## PBRM1 – Uncharacterized protein, Cavia porcellus

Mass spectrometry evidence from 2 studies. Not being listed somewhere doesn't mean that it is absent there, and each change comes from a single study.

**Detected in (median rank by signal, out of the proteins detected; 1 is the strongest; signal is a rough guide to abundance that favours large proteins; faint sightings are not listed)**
retina	no. 960 of 6600 (1 study)
sclera	no. 2400 of 6100 (1 study)
choroid	no. 2800 of 6700 (1 study)

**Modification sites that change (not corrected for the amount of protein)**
S1489 phosphorylation (XP_012999302.1): aortic constriction plus isoproterenol heart failure vs sham control — left ventricle free wall of guinea pig hearts — 1.5x higher (n=4)